CKM – Creatine kinase M-type, Sus scrofa [Q5XLD3]

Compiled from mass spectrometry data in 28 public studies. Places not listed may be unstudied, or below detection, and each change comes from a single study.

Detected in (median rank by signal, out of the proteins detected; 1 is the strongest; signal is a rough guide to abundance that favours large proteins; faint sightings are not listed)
- skeletal muscle	no. 4 of 1800 (4 studies, 4 to 7)
- skeletal muscle (thigh)	no. 4 of 1700 (1 study)
- skeletal muscle (upper arm)	no. 4 of 1600 (1 study)
- left ventricle	no. 9 of 5000 (1 study)
- triceps brachii muscle	no. 4 of 950 (1 study)
- biceps femoris muscle	no. 4 of 910 (1 study)
- left atrium	no. 11 of 5200 (1 study)
- right ventricle	no. 11 of 5000 (1 study)
- right atrium	no. 13 of 5200 (1 study)
- heart left ventricle	no. 10 of 2400 (2 studies, 10 to 11)
- skeletal muscle	no. 6 of 780 (1 study)
- heart	no. 8 of 1400 (1 study)
- vocal fold	no. 9 of 1600 (1 study)
- heart	no. 13 of 1700 (3 studies, 12 to 20)
- fermented sausage (Sus scrofa with Lactococcus lactis)	no. 19 of 1900 (1 study)
- longissimus dorsi muscle	no. 32 of 5100 (1 study)
- breast	no. 52 of 2200 (1 study)
- cerebral cortex	no. 160 of 4600 (1 study)
- artery	no. 110 of 2100 (1 study)
- lung	no. 260 of 6100 (1 study)
- cerebrospinal fluid	no. 100 of 740 (1 study)
- blood plasma	no. 140 of 1000 (1 study)
- caudate nucleus	no. 370 of 5100 (1 study)
- jejunum (Sus scrofa domesticus with Porcine epidemic diarrhea virus)	no. 180 of 1300 (1 study)
- small intestine submucosa	no. 210 of 1300 (1 study)
- jejunum	no. 250 of 1300 (1 study)
- granulosa cells	no. 1300 of 3100 (1 study)
- kidney	no. 1400 of 3300 (1 study)
- distal colon	no. 1700 of 3200 (1 study)
- pituitary gland	no. 2500 of 6400 (1 study)
- cecum	no. 2000 of 3500 (1 study)
- duodenum	no. 2100 of 3500 (1 study)
- proximal colon	no. 2100 of 3500 (1 study)
- lung	no. 2700 of 4600 (1 study)
- liver	no. 3600 of 5600 (1 study)

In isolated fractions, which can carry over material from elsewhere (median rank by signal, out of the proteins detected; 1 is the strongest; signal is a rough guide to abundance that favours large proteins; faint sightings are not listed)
- meat exudate, peptides below 10 kDa	no. 6 of 99 (1 study)
- blood plasma, depleted of abundant proteins	no. 180 of 1100 (1 study)
- wastewater, soluble fraction (Homo sapiens with Sus scrofa with Gallus gallus with Bos taurus with Rattus norvegicus with Mus musculus)	no. 160 of 620 (1 study)
- kidney, cytosol	no. 330 of 1600 (1 study)
- artery, decellularized extracellular matrix	no. 530 of 2400 (1 study)

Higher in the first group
- 6 months vs 0 months old, large-body Lijiang pigs, in longissimus dorsi muscle of large-body Lijiang pigs: 12x (n=3)
- 6 months vs 0 months old, small-body Lijiang pigs, in longissimus dorsi muscle of small-body Lijiang pigs: 6.1x (n=3)
- storage at -2 C for 25 days vs fresh, in exudate from pork longissimus lumborum muscle, peptides below 10 kDa: 5.2x (n=3)
- differentiated vs proliferating, DMD, in satellite cells isolated from skeletal muscle of 3-day-old pigs and expanded in culture: 2.8x (n=4)

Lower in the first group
- DMD exon 52 deletion vs wild type, younger than 1 week, in skeletal muscle of domestic pigs: 5.1x (n=4)
- DMD exon 52 deletion vs wild type, 4 months old, in skeletal muscle of domestic pigs: 1.6x (n=4)
- Duchenne muscular dystrophy model (DMD exon 52 deletion) vs wild type, in skeletal muscle (tibialis cranialis) of 3.5-month-old pigs: 2.5x (n=3)